## SERPINB1 – SERPIN domain-containing protein in Gallus gallus

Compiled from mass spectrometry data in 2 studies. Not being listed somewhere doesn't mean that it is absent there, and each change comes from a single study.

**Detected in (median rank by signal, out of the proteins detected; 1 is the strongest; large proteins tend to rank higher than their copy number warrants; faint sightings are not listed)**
• bursa of Fabricius (Gallus gallus with Reticuloendotheliosis virus) — #1100 of 5600 (1 study)

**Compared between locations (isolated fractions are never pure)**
• Gallus gallus embryo cells | migrasomes (collagen) vs cell body | 4.7× lower (n=3)
• Gallus gallus embryo cells | migrasomes (trypsin) vs cell body | 4.7× lower (n=2)